## htrA1 (Probable serine protease HtrA1), Mycobacterium tuberculosis

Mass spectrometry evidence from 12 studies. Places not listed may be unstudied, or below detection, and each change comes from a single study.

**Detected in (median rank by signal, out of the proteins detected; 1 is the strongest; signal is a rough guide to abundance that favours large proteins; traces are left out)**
cultured cells; rank 300 of 2000 (11 studies, middle half 260 to 500)

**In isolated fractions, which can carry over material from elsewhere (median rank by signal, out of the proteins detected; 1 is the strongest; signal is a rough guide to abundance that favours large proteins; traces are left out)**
cultured cells, culture medium; rank 180 of 730 (1 study)

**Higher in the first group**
acid stress pH 4.5 vs pH 6.5 — culture filtrate of Mycobacterium tuberculosis clinical isolate S169 cultures — 2.7× (n=3)